**Cer 18:0;O3/26:0**

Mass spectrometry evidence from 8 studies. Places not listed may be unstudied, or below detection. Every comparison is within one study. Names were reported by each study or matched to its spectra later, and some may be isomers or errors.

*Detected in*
• skeletal muscle (Danio rerio) | 1 study
• whole body (Haemonchus contortus) | 1 study
• bone (Homo sapiens) | 1 study
• intestinal lumen (Homo sapiens) | 1 study
• stool (Homo sapiens) | 1 study
• A375 cells (Homo sapiens) | 1 study
• MIA PaCa-2 cells (Homo sapiens) | 1 study
• RCC4 cells (Homo sapiens) | 1 study
• adrenal gland (Mus musculus) | 1 study
• feces (Mus musculus) | 1 study